Clostridioides difficile fmt (Methionyl-tRNA formyltransferase) [Q182S2]

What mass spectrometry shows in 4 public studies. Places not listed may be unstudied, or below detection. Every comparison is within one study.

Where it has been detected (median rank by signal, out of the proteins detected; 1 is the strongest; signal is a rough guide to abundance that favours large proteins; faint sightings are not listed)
  cultured cells | rank 580 of 1600 (3 studies, 510 to 590)
  cultured cells (Clostridioides difficile with Agathobacter rectalis) | rank 660 of 1700 (1 study)
  spores | rank 550 of 1100 (1 study)